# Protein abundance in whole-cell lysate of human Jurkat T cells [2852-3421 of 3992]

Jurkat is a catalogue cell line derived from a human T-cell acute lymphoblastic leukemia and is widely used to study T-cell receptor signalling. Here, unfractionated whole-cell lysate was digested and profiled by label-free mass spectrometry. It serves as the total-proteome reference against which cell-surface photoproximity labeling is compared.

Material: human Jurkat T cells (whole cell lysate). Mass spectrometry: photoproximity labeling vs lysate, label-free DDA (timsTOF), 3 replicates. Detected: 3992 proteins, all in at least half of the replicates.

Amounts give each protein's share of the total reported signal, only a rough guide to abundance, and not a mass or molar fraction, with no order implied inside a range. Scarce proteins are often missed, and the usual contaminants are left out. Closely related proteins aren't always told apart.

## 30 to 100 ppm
gene	protein_name
AGO2	Protein argonaute-2
ARHGAP9	Rho GTPase-activating protein 9
ARMT1	Damage-control phosphatase ARMT1
ASCC2	Activating signal cointegrator 1 complex subunit 2
ASDURF	ASNSD1 upstream open reading frame protein
ASMTL	Probable bifunctional dTTP/UTP pyrophosphatase/methyltransferase protein
ATP6AP2	Renin receptor
BRD2	Bromodomain-containing protein 2
BRD8	Bromodomain-containing protein 8
CALCOCO2	Calcium-binding and coiled-coil domain-containing protein 2
CC2D1A	Coiled-coil and C2 domain-containing protein 1A
CD81	CD81 antigen
CDC45	Cell division control protein 45 homolog
CDK12	Cyclin-dependent kinase 12
CHD8	Chromodomain-helicase-DNA-binding protein 8
CMTR1	Cap-specific mRNA (nucleoside-2'-O-)-methyltransferase 1
CREB1	Cyclic AMP-responsive element-binding protein 1
CUL1	Cullin-1
DIAPH2	Protein diaphanous homolog 2
EEA1	Early endosome antigen 1
EIF2B4	Translation initiation factor eIF2B subunit delta
EMC7	Endoplasmic reticulum membrane protein complex subunit 7
ERCC3	General transcription and DNA repair factor IIH helicase/translocase subunit XPB
ERCC5	DNA excision repair protein ERCC-5
EXOC7	Exocyst complex component 7
FBXO7	F-box only protein 7
FIS1	Mitochondrial fission 1 protein
FOXRED1	FAD-dependent oxidoreductase domain-containing protein 1
GET4	Golgi to ER traffic protein 4 homolog
GOLGA2	Golgin subfamily A member 2
GSTM1	Glutathione S-transferase Mu 1
GTF2H4	General transcription factor IIH subunit 4
ITPR2	Inositol 1,4,5-trisphosphate-gated calcium channel ITPR2
LSM14A	Protein LSM14 homolog A
MED16	Mediator of RNA polymerase II transcription subunit 16
METTL14	N(6)-adenosine-methyltransferase non-catalytic subunit METTL14
METTL3	N(6)-adenosine-methyltransferase catalytic subunit METTL3
MRPL11	Large ribosomal subunit protein uL11m
MRPS11	Small ribosomal subunit protein uS11m
MRPS21	Small ribosomal subunit protein bS21m
MTOR	Serine/threonine-protein kinase mTOR
NKRF	NF-kappa-B-repressing factor
NUP85	Nuclear pore complex protein Nup85
NXN	Nucleoredoxin
OBI1	ORC ubiquitin ligase 1
PEA15	Astrocytic phosphoprotein PEA-15
PHC2	Polyhomeotic-like protein 2
POLR2E	DNA-directed RNA polymerases I, II, and III subunit RPABC1
POLR2J3	DNA-directed RNA polymerase II subunit RPB11-b2
PPFIA1	Liprin-alpha-1
PPP4R3A	Serine/threonine-protein phosphatase 4 regulatory subunit 3A
PURA	Transcriptional activator protein Pur-alpha
RABL6	Rab-like protein 6
RAP2B	Ras-related protein Rap-2b
SBNO2	Protein strawberry notch homolog 2
SCPEP1	Retinoid-inducible serine carboxypeptidase
SCYL2	SCY1-like protein 2
SETD1A	Histone-lysine N-methyltransferase SETD1A
SETD7	Histone-lysine N-methyltransferase SETD7
SIRT1	NAD-dependent protein deacetylase sirtuin-1
SMC5	Structural maintenance of chromosomes protein 5
SPAG7	Sperm-associated antigen 7
SPN	Leukosialin
SVIP	Small VCP/p97-interacting protein
SYNRG	Synergin gamma
TRIM27	Zinc finger protein RFP
TRNT1	CCA tRNA nucleotidyltransferase 1, mitochondrial
TRUB1	Pseudouridylate synthase TRUB1
TWF1	Twinfilin-1
UHRF2	E3 ubiquitin-protein ligase UHRF2
UPF3B	Regulator of nonsense transcripts 3B
USP15	Ubiquitin carboxyl-terminal hydrolase 15
ZMYM3	Zinc finger MYM-type protein 3

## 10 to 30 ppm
gene_name	protein
AASS	Alpha-aminoadipic semialdehyde synthase, mitochondrial
ABCC1	Multidrug resistance-associated protein 1
ABCF3	ATP-binding cassette sub-family F member 3
ACAP2	Arf-GAP with coiled-coil, ANK repeat and PH domain-containing protein 2
ACBD6	Acyl-CoA-binding domain-containing protein 6
ACTN2	Alpha-actinin-2
ADAT2	tRNA-specific adenosine deaminase 2
ADD2	Beta-adducin
ADD3	Gamma-adducin
ADPGK	ADP-dependent glucokinase
AHNAK	Neuroblast differentiation-associated protein AHNAK
AKAP1	A-kinase anchor protein 1, mitochondrial
AKAP9	A-kinase anchor protein 9
AKT1S1	Proline-rich AKT1 substrate 1
ALAD	Delta-aminolevulinic acid dehydratase
ALDH1B1	Aldehyde dehydrogenase X, mitochondrial
ALDOC	Fructose-bisphosphate aldolase C
ALG1	Chitobiosyldiphosphodolichol beta-mannosyltransferase
ALG10	Dol-P-Glc:Glc(2)Man(9)GlcNAc(2)-PP-Dol alpha-1,2-glucosyltransferase
ALKBH3	Alpha-ketoglutarate-dependent dioxygenase alkB homolog 3
AMD1	S-adenosylmethionine decarboxylase proenzyme
ANAPC5	Anaphase-promoting complex subunit 5
ANKLE2	Ankyrin repeat and LEM domain-containing protein 2
ANKRD28	Serine/threonine-protein phosphatase 6 regulatory ankyrin repeat subunit A
ANKRD52	Serine/threonine-protein phosphatase 6 regulatory ankyrin repeat subunit C
AP3M1	AP-3 complex subunit mu-1
ARAP1	Arf-GAP with Rho-GAP domain, ANK repeat and PH domain-containing protein 1
ARF6	ADP-ribosylation factor 6
ARFGEF1	Brefeldin A-inhibited guanine nucleotide-exchange protein 1
ARHGAP19	Rho GTPase-activating protein 19
ARID1B	AT-rich interactive domain-containing protein 1B
ARIH1	E3 ubiquitin-protein ligase ARIH1
ASAH1	Acid ceramidase
ASRGL1	Isoaspartyl peptidase/L-asparaginase
ATG5	Autophagy protein 5
ATP6AP1	V-type proton ATPase subunit S1
ATP6V0A2	V-type proton ATPase 116 kDa subunit a 2
ATRX	Transcriptional regulator ATRX
ATXN2	Ataxin-2
BACC1	BPTF-associated chromatin complex component 1
BCL7C	B-cell CLL/lymphoma 7 protein family member C
BECN1	Beclin-1
BICD2	Protein bicaudal D homolog 2
BIRC6	Dual E2 ubiquitin-conjugating enzyme/E3 ubiquitin-protein ligase BIRC6
BLM	RecQ-like DNA helicase BLM
BLVRB	Flavin reductase (NADPH)
BNIP1	Vesicle transport protein SEC20
BOLA1	BolA-like protein 1
BORCS7	BLOC-1-related complex subunit 7
BRD1	Bromodomain-containing protein 1
BRD7	Bromodomain-containing protein 7
BUB1B	Mitotic checkpoint serine/threonine-protein kinase BUB1 beta
BUD13	BUD13 homolog
BUD23	18S rRNA (guanine-N(7))-methyltransferase
C11orf54	Ester hydrolase C11orf54
C17orf75	Protein Njmu-R1
C8orf33	UPF0488 protein C8orf33
C8orf82	UPF0598 protein C8orf82
CAMK2G	Calcium/calmodulin-dependent protein kinase type II subunit gamma
CAPN7	Calpain-7
CARS2	Probable cysteine--tRNA ligase, mitochondrial
CBX4	E3 SUMO-protein ligase CBX4
CCDC25	Coiled-coil domain-containing protein 25
CCDC51	Mitochondrial potassium channel
CCNA2	Cyclin-A2
CCNH	Cyclin-H
CCNK	Cyclin-K
CCZ1	Vacuolar fusion protein CCZ1 homolog
CD1A	T-cell surface glycoprotein CD1a
CDCA3	Cell division cycle-associated protein 3
CDCA7	Cell division cycle-associated protein 7
CDKN2AIP	CDKN2A-interacting protein
CEP131	Centrosomal protein of 131 kDa
CEP55	Centrosomal protein of 55 kDa
CEP85	Centrosomal protein of 85 kDa
CFAP20	Cilia- and flagella-associated protein 20
CFAP298	Cilia- and flagella-associated protein 298
CGN	Cingulin
CHD3	Chromodomain-helicase-DNA-binding protein 3
CHP1	Calcineurin B homologous protein 1
CIB1	Calcium and integrin-binding protein 1
CIP2A	Protein CIP2A
CIT	Citron Rho-interacting kinase
CKAP2L	Cytoskeleton-associated protein 2-like
CLK3	Dual specificity protein kinase CLK3
CLTCL1	Clathrin heavy chain 2
CNOT11	CCR4-NOT transcription complex subunit 11
COG2	Conserved oligomeric Golgi complex subunit 2
COG4	Conserved oligomeric Golgi complex subunit 4
COG6	Conserved oligomeric Golgi complex subunit 6
COG7	Conserved oligomeric Golgi complex subunit 7
COMMD4	COMM domain-containing protein 4
COX20	Cytochrome c oxidase assembly protein COX20, mitochondrial
CSTF2T	Cleavage stimulation factor subunit 2 tau variant
CTDP1	RNA polymerase II subunit A C-terminal domain phosphatase
CTDSPL2	CTD small phosphatase-like protein 2
CTSB	Cathepsin B
CUX1	Homeobox protein cut-like 1
CXorf38	Uncharacterized protein CXorf38
CYTH1	Cytohesin-1
DARS2	Aspartate--tRNA ligase, mitochondrial
DBR1	Lariat debranching enzyme
DCP2	m7GpppN-mRNA hydrolase
DENND4C	DENN domain-containing protein 4C
DGCR8	Microprocessor complex subunit DGCR8
DHCR7	7-dehydrocholesterol reductase
DHRS1	Dehydrogenase/reductase SDR family member 1
DHX33	ATP-dependent RNA helicase DHX33
DIABLO	Diablo IAP-binding mitochondrial protein
DLST	Dihydrolipoyllysine-residue succinyltransferase component of 2-oxoglutarate dehydrogenase complex, mitochondrial
DNAAF10	Dynein axonemal assembly factor 10
DNAH10	Dynein axonemal heavy chain 10
DNAJC10	DnaJ homolog subfamily C member 10
DNAJC13	DnaJ homolog subfamily C member 13
DNTT	DNA nucleotidylexotransferase
DOCK7	Dedicator of cytokinesis protein 7
DRG2	Developmentally-regulated GTP-binding protein 2
DSCC1	Sister chromatid cohesion protein DCC1
DSN1	Kinetochore-associated protein DSN1 homolog
DTX3L	E3 ubiquitin-protein ligase DTX3L
DVL2	Segment polarity protein dishevelled homolog DVL-2
DYNLL2	Dynein light chain 2, cytoplasmic
DYNLRB2	Dynein light chain roadblock-type 2
ECD	Protein ecdysoneless homolog
ECE1	Endothelin-converting enzyme 1
EHD2	EH domain-containing protein 2
EIF1AY	Eukaryotic translation initiation factor 1A, Y-chromosomal
EIF1B	Eukaryotic translation initiation factor 1b
EIF4ENIF1	Eukaryotic translation initiation factor 4E transporter
EIF4G3	Eukaryotic translation initiation factor 4 gamma 3
ELP2	Elongator complex protein 2
EMC10	ER membrane protein complex subunit 10
ENPP4	Bis(5'-adenosyl)-triphosphatase ENPP4
EP400	E1A-binding protein p400
ERAL1	GTPase Era, mitochondrial
ERBIN	Erbin
EVX2	Homeobox even-skipped homolog protein 2
EXOC6B	Exocyst complex component 6B
EXOSC1	Exosome complex component CSL4
EYA3	Protein phosphatase EYA3
FAHD1	Oxaloacetate tautomerase FAHD1, mitochondrial
FAM3C	Protein FAM3C
FAM91A1	Protein FAM91A1
FAM98A	Protein FAM98A
FAR1	Fatty acyl-CoA reductase 1
FDXR	NADPH:adrenodoxin oxidoreductase, mitochondrial
FHL1	Four and a half LIM domains protein 1
FKBP15	FK506-binding protein 15
FLAD1	FAD synthase
FNBP4	Formin-binding protein 4
FNTB	Protein farnesyltransferase subunit beta
FOCAD	Focadhesin
FTSJ1	tRNA (cytidine(32)/guanosine(34)-2'-O)-methyltransferase
GAA	Lysosomal alpha-glucosidase
GAK	Cyclin-G-associated kinase
GALNT7	N-acetylgalactosaminyltransferase 7
GAS7	Growth arrest-specific protein 7
GATB	Glutamyl-tRNA(Gln) amidotransferase subunit B, mitochondrial
GBF1	Golgi-specific brefeldin A-resistance guanine nucleotide exchange factor 1
GCFC2	Intron Large complex component GCFC2
GFM2	Ribosome-releasing factor 2, mitochondrial
GINS4	DNA replication complex GINS protein SLD5
GIPC1	PDZ domain-containing protein GIPC1
GLA	Alpha-galactosidase A
GLMN	Glomulin
GMEB1	Glucocorticoid modulatory element-binding protein 1
GMIP	GEM-interacting protein
GMNN	Geminin
GNAI3	Guanine nucleotide-binding protein G(i) subunit alpha-3
GNB1L	Guanine nucleotide-binding protein subunit beta-like protein 1
GNPDA2	Glucosamine-6-phosphate deaminase 2
GNPNAT1	Glucosamine 6-phosphate N-acetyltransferase
GNS	N-acetylglucosamine-6-sulfatase
GOLGA7	Golgin subfamily A member 7
GOLGB1	Golgin subfamily B member 1
GOLM2	Protein GOLM2
GON7	EKC/KEOPS complex subunit GON7
GPATCH1	G patch domain-containing protein 1
GRK3	G protein-coupled receptor kinase 3
GSK3A	Glycogen synthase kinase-3 alpha
GTF2H1	General transcription factor IIH subunit 1
GTPBP3	5-taurinomethyluridine-[tRNA] synthase subunit GTPB3, mitochondrial
HACL1	2-hydroxyacyl-CoA lyase 1
HARS2	Histidine--tRNA ligase, mitochondrial
HAUS1	HAUS augmin-like complex subunit 1
HAUS2	HAUS augmin-like complex subunit 2
HAUS3	HAUS augmin-like complex subunit 3
HAUS7	HAUS augmin-like complex subunit 7
HDAC2	Histone deacetylase 2
HEMK2	Methyltransferase HEMK2
HERC4	Probable E3 ubiquitin-protein ligase HERC4
HIGD2A	HIG1 domain family member 2A, mitochondrial
HIRA	Protein HIRA
HLA-B	HLA class I histocompatibility antigen, B alpha chain
HLA-C	HLA class I histocompatibility antigen, C alpha chain
HLCS	Biotin--protein ligase
HMGXB4	HMG domain-containing protein 4
HMMR	Hyaluronan mediated motility receptor
HOMER1	Homer protein homolog 1
HPCAL1	Hippocalcin-like protein 1
HSD17B7	3-keto-steroid reductase/17-beta-hydroxysteroid dehydrogenase 7
HSPA13	Heat shock 70 kDa protein 13
ID1	DNA-binding protein inhibitor ID-1
IFIT5	Interferon-induced protein with tetratricopeptide repeats 5
IFT27	Intraflagellar transport protein 27 homolog
IKBKB	Inhibitor of nuclear factor kappa-B kinase subunit beta
ILK	Scaffold protein ILK
ILKAP	Integrin-linked kinase-associated serine/threonine phosphatase 2C
INA	Alpha-internexin
INTS10	Integrator complex subunit 10
INTS11	Integrator complex subunit 11
INTS2	Integrator complex subunit 2
ISCA2	Iron-sulfur cluster assembly 2 homolog, mitochondrial
ITCH	E3 ubiquitin-protein ligase Itchy homolog
ITPK1	Inositol-tetrakisphosphate 1-kinase
JAK1	Tyrosine-protein kinase JAK1
KCTD12	BTB/POZ domain-containing protein KCTD12
KCTD5	BTB/POZ domain-containing protein KCTD5
KDM3A	Lysine-specific demethylase 3A
KIAA2013	Uncharacterized protein KIAA2013
KNTC1	Kinetochore-associated protein 1
KPNA5	Importin subunit alpha-6
LARP4B	La-related protein 4B
LARP7	La-related protein 7
LCLAT1	Lysocardiolipin acyltransferase 1
LDLR	Low-density lipoprotein receptor
LEMD2	LEM domain-containing protein 2
LIG4	DNA ligase 4
LIMD1	LIM domain-containing protein 1
LIPA	Lysosomal acid lipase/cholesteryl ester hydrolase
LONP2	Lon protease homolog 2, peroxisomal
LRRFIP2	Leucine-rich repeat flightless-interacting protein 2
LRSAM1	E3 ubiquitin-protein ligase LRSAM1
LUZP1	Leucine zipper protein 1
LYSMD2	LysM and putative peptidoglycan-binding domain-containing protein 2
MACROD1	ADP-ribose glycohydrolase MACROD1
MAEA	E3 ubiquitin-protein transferase MAEA
MAGED2	Melanoma-associated antigen D2
MAN2B1	Lysosomal alpha-mannosidase
MAP2K3	Dual specificity mitogen-activated protein kinase kinase 3
MBD1	Methyl-CpG-binding domain protein 1
MBLAC2	Acyl-coenzyme A thioesterase MBLAC2
MCCC1	Methylcrotonoyl-CoA carboxylase subunit alpha, mitochondrial
MDP1	Magnesium-dependent phosphatase 1
MED11	Mediator of RNA polymerase II transcription subunit 11
MED12	Mediator of RNA polymerase II transcription subunit 12
MED14	Mediator of RNA polymerase II transcription subunit 14
MED24	Mediator of RNA polymerase II transcription subunit 24
MED8	Mediator of RNA polymerase II transcription subunit 8
MIA3	Transport and Golgi organization protein 1 homolog
MID1IP1	Mid1-interacting protein 1
MIS18A	Protein Mis18-alpha
MLKL	Mixed lineage kinase domain-like protein
MPRIP	Myosin phosphatase Rho-interacting protein
MRPL15	Large ribosomal subunit protein uL15m
MRPL16	Large ribosomal subunit protein uL16m
MRPL21	Large ribosomal subunit protein bL21m
MRPL3	Large ribosomal subunit protein uL3m
MRPL4	Large ribosomal subunit protein uL4m
MRPL58	Large ribosomal subunit protein mL62
MRPS34	Small ribosomal subunit protein mS34
MTA3	Metastasis-associated protein MTA3
MTR	Methionine synthase
MYCBP2	E3 ubiquitin-protein ligase MYCBP2
MYH11	Myosin-11
MZT1	Mitotic-spindle organizing protein 1
NAA30	N-alpha-acetyltransferase 30
NADSYN1	Glutamine-dependent NAD(+) synthetase
NCBP3	Nuclear cap-binding protein subunit 3
NCK2	Cytoplasmic protein NCK2
NCOR2	Nuclear receptor corepressor 2
NDC1	Nucleoporin NDC1
NDUFA8	NADH dehydrogenase [ubiquinone] 1 alpha subcomplex subunit 8
NEDD1	Protein NEDD1
NEDD4	E3 ubiquitin-protein ligase NEDD4
NENF	Neudesin
NFATC2IP	NFATC2-interacting protein
NFXL1	NF-X1-type zinc finger protein NFXL1
NIPBL	Nipped-B-like protein
NMD3	60S ribosomal export protein NMD3
NOA1	Nitric oxide-associated protein 1
NOP10	H/ACA ribonucleoprotein complex subunit 3
NPC1	NPC intracellular cholesterol transporter 1
NR2C2AP	Nuclear receptor 2C2-associated protein
NSMCE4A	Non-structural maintenance of chromosomes element 4 homolog A
NSUN5P2	Putative methyltransferase NSUN5C
NT5DC2	5'-nucleotidase domain-containing protein 2
NUDT8	Mitochondrial coenzyme A diphosphatase NUDT8
NUP160	Nuclear pore complex protein Nup160
OS9	Protein OS-9
OSBPL10	Oxysterol-binding protein-related protein 10
OSTC	Oligosaccharyltransferase complex subunit OSTC
OXSM	3-oxoacyl-[acyl-carrier-protein] synthase, mitochondrial
PAK1	Serine/threonine-protein kinase PAK 1
PAK1IP1	p21-activated protein kinase-interacting protein 1
PALM2AKAP2	PALM2-AKAP2 fusion protein
PAPOLG	Poly(A) polymerase gamma
PATL1	Protein PAT1 homolog 1
PCCB	Propionyl-CoA carboxylase beta chain, mitochondrial
PCMTD2	Protein-L-isoaspartate O-methyltransferase domain-containing protein 2
PCYT1B	Choline-phosphate cytidylyltransferase B
PDHA2	Pyruvate dehydrogenase E1 component subunit alpha, testis-specific form, mitochondrial
PDK1	[Pyruvate dehydrogenase (acetyl-transferring)] kinase isozyme 1, mitochondrial
PDLIM2	PDZ and LIM domain protein 2
PDLIM5	PDZ and LIM domain protein 5
PDPR	Pyruvate dehydrogenase phosphatase regulatory subunit, mitochondrial
PECAM1	Platelet endothelial cell adhesion molecule
PEX11B	Peroxisomal membrane protein 11B
PHAX	Phosphorylated adapter RNA export protein
PHRF1	PHD and RING finger domain-containing protein 1
PI4K2A	Phosphatidylinositol 4-kinase type 2-alpha
PIAS4	E3 SUMO-protein ligase PIAS4
PIGK	GPI-anchor transamidase
PIK3C3	Phosphatidylinositol 3-kinase catalytic subunit type 3
PIK3R4	Phosphoinositide 3-kinase regulatory subunit 4
PIP4K2C	Phosphatidylinositol 5-phosphate 4-kinase type-2 gamma
PMS2	Mismatch repair endonuclease PMS2
POLD3	DNA polymerase delta subunit 3
POLE	DNA polymerase epsilon catalytic subunit A
POLG	DNA polymerase subunit gamma-1
POLR1G	DNA-directed RNA polymerase I subunit RPA34
POLR3A	DNA-directed RNA polymerase III subunit RPC1
POLRMT	DNA-directed RNA polymerase, mitochondrial
POR	NADPH--cytochrome P450 reductase
POU2F2	POU domain, class 2, transcription factor 2
PPP1R18	Phostensin
PPP1R9B	Neurabin-2
PRC1	Protein regulator of cytokinesis 1
PRKCB	Protein kinase C beta type
PRKD2	Serine/threonine-protein kinase D2
PRORP	Mitochondrial ribonuclease P catalytic subunit
PRPF18	Pre-mRNA-splicing factor 18
PRRC2A	Protein PRRC2A
PTGES2	Prostaglandin E synthase 2
PTK2B	Protein-tyrosine kinase 2-beta
QTRT1	Queuine tRNA-ribosyltransferase catalytic subunit 1
RAB35	Ras-related protein Rab-35
RAB3GAP1	Rab3 GTPase-activating protein catalytic subunit
RABEPK	Rab9 effector protein with kelch motifs
RABGAP1	Rab GTPase-activating protein 1
RAD18	E3 ubiquitin-protein ligase RAD18
RAF1	RAF proto-oncogene serine/threonine-protein kinase
RARS2	Probable arginine--tRNA ligase, mitochondrial
RASA1	Ras GTPase-activating protein 1
RASGRP2	RAS guanyl-releasing protein 2
RBM33	RNA-binding protein 33
RBM7	RNA-binding protein 7
RER1	Protein RER1
REXO2	Oligoribonuclease, mitochondrial
REXO4	RNA exonuclease 4
RGS14	Regulator of G-protein signaling 14
RIGI	Antiviral innate immune response receptor RIG-I
RIOK1	Serine/threonine-protein kinase RIO1
RIOX1	Ribosomal oxygenase 1
RIPK1	Receptor-interacting serine/threonine-protein kinase 1
RMC1	Regulator of MON1-CCZ1 complex
RMI1	RecQ-mediated genome instability protein 1
RNF138	E3 ubiquitin-protein ligase RNF138
RNF214	RING finger protein 214
RNF25	E3 ubiquitin-protein ligase RNF25
RNF31	E3 ubiquitin-protein ligase RNF31
RNGTT	mRNA-capping enzyme
ROCK2	Rho-associated protein kinase 2
RPP40	Ribonuclease P protein subunit p40
RPUSD2	Pseudouridylate synthase RPUSD2
RRAGC	Ras-related GTP-binding protein C
RSBN1L	Lysine-specific demethylase RSBN1L
RSRC1	Serine/Arginine-related protein 53
RUFY1	RUN and FYVE domain-containing protein 1
RUSF1	RUS family member 1
RWDD4	RWD domain-containing protein 4
RXRB	Retinoic acid receptor RXR-beta
SACM1L	Phosphatidylinositol-3-phosphatase SAC1
SAP30	Histone deacetylase complex subunit SAP30
SAR1B	Small COPII coat GTPase SAR1B
SBF1	Myotubularin-related protein 5
SCD	Stearoyl-CoA desaturase
SCRIB	Protein scribble homolog
SEC61A1	Protein transport protein Sec61 subunit alpha isoform 1
SETD2	Histone-lysine N-methyltransferase SETD2
SF3B6	Splicing factor 3B subunit 6
SFSWAP	Splicing factor, suppressor of white-apricot homolog
SGPL1	Sphingosine-1-phosphate lyase 1
SHPK	Sedoheptulokinase
SLC25A11	Mitochondrial 2-oxoglutarate/malate carrier protein
SLC25A19	Mitochondrial thiamine pyrophosphate carrier
SLC25A20	Mitochondrial carnitine/acylcarnitine carrier protein
SLC25A24	Mitochondrial adenyl nucleotide antiporter SLC25A24
SLC27A4	Long-chain fatty acid transport protein 4
SLC4A1AP	Kanadaptin
SMARCD3	SWI/SNF-related matrix-associated actin-dependent regulator of chromatin subfamily D member 3
SMG1	Serine/threonine-protein kinase SMG1
SMG7	Nonsense-mediated mRNA decay factor SMG7
SNX9	Sorting nexin-9
SP1	Transcription factor Sp1
SP100	Nuclear autoantigen Sp-100
SPC25	Kinetochore protein Spc25
SPCS2	Signal peptidase complex subunit 2
SPOUT1	28S rRNA (uridine-N(3))-methyltransferase
SPR	Sepiapterin reductase
SPTY2D1	Protein SPT2 homolog
SQSTM1	Sequestosome-1
SREK1	Splicing regulatory glutamine/lysine-rich protein 1
SRPRA	Signal recognition particle receptor subunit alpha
SS18L2	SS18-like protein 2
SSBP2	Single-stranded DNA-binding protein 2
STAT2	Signal transducer and activator of transcription 2
STEEP1	STING ER exit protein
STX10	Syntaxin-10
SUDS3	Sin3 histone deacetylase corepressor complex component SDS3
SUZ12	Polycomb protein SUZ12
SYF2	Pre-mRNA-splicing factor SYF2
SYNE2	Nesprin-2
TAF4	Transcription initiation factor TFIID subunit 4
TAF8	Transcription initiation factor TFIID subunit 8
TAL1	T-cell acute lymphocytic leukemia protein 1
TARS2	Threonine--tRNA ligase, mitochondrial
TASOR	Protein TASOR
TBC1D1	TBC1 domain family member 1
TBC1D9B	TBC1 domain family member 9B
TBK1	Serine/threonine-protein kinase TBK1
TBPL1	TATA box-binding protein-like 1
TDP2	Tyrosyl-DNA phosphodiesterase 2
TELO2	Telomere length regulation protein TEL2 homolog
TENT4B	Terminal nucleotidyltransferase 4B
TFDP1	Transcription factor Dp-1
TGS1	Trimethylguanosine synthase
THAP12	52 kDa repressor of the inhibitor of the protein kinase
TIA1	Cytotoxic granule associated RNA binding protein TIA1
TIMM17B	Mitochondrial import inner membrane translocase subunit Tim17-B
TIPIN	TIMELESS-interacting protein
TLE5	TLE family member 5
TMED7	Transmembrane emp24 domain-containing protein 7
TMEM126A	Transmembrane protein 126A
TMUB1	Transmembrane and ubiquitin-like domain-containing protein 1
TMX3	Protein disulfide-isomerase TMX3
TNRC6B	Trinucleotide repeat-containing gene 6B protein
TOLLIP	Toll-interacting protein
TPM2	Tropomyosin beta chain
TRAPPC12	Trafficking protein particle complex subunit 12
TRAPPC5	Trafficking protein particle complex subunit 5
TRIM65	E3 ubiquitin-protein ligase TRIM65
TRMT1	tRNA (guanine(26)-N(2))-dimethyltransferase
TTC33	Tetratricopeptide repeat protein 33
TTF2	Transcription termination factor 2
TUBA4A	Tubulin alpha-4A chain
TUBGCP3	Gamma-tubulin complex component 3
TUBGCP4	Gamma-tubulin complex component 4
TXNDC12	Thioredoxin domain-containing protein 12
TXNL4A	Thioredoxin-like protein 4A
UBAC2	Ubiquitin-associated domain-containing protein 2
UBASH3B	Ubiquitin-associated and SH3 domain-containing protein B
UBE2B	Ubiquitin-conjugating enzyme E2 B
UBE2E1	Ubiquitin-conjugating enzyme E2 E1
UBE3C	Ubiquitin-protein ligase E3C
UBL7	Ubiquitin-like protein 7
UBLCP1	Ubiquitin-like domain-containing CTD phosphatase 1
UFSP2	Ufm1-specific protease 2
UQCC2	Ubiquinol-cytochrome c reductase complex assembly factor 2
URB1	Nucleolar pre-ribosomal-associated protein 1
URI1	Unconventional prefoldin RPB5 interactor 1
USP19	Ubiquitin carboxyl-terminal hydrolase 19
USP3	Ubiquitin carboxyl-terminal hydrolase 3
USP4	Ubiquitin carboxyl-terminal hydrolase 4
USP48	Ubiquitin carboxyl-terminal hydrolase 48
UTP25	U3 small nucleolar RNA-associated protein 25 homolog
UTP6	U3 small nucleolar RNA-associated protein 6 homolog
VARS2	Valine--tRNA ligase, mitochondrial
VCL	Vinculin
VCPIP1	Deubiquitinating protein VCPIP1
VIPAS39	Spermatogenesis-defective protein 39 homolog
VPS13A	Intermembrane lipid transfer protein VPS13A
VPS33A	Vacuolar protein sorting-associated protein 33A
VPS33B	Vacuolar protein sorting-associated protein 33B
VPS39	Vam6/Vps39-like protein
VWA8	von Willebrand factor A domain-containing protein 8
WASH3P	Putative WAS protein family homolog 3
WASHC5	WASH complex subunit 5
WDR18	WD repeat-containing protein 18
WDR46	WD repeat-containing protein 46
WDR55	WD repeat-containing protein 55
WDR6	tRNA (34-2'-O)-methyltransferase regulator WDR6
WDR89	WD repeat-containing protein 89
WIPI2	WD repeat domain phosphoinositide-interacting protein 2
WNK1	Serine/threonine-protein kinase WNK1
XRCC3	DNA repair protein XRCC3
YEATS4	YEATS domain-containing protein 4
YKT6	Synaptobrevin homolog YKT6
ZC3H18	Zinc finger CCCH domain-containing protein 18
ZC3H7A	Zinc finger CCCH domain-containing protein 7A
ZC3H7B	Zinc finger CCCH domain-containing protein 7B
ZC3H8	Zinc finger CCCH domain-containing protein 8
ZGPAT	Zinc finger CCCH-type with G patch domain-containing protein
ZNF638	Zinc finger protein 638
ZNF830	Zinc finger protein 830
ZNHIT6	Box C/D snoRNA protein 1
ZWILCH	Protein zwilch homolog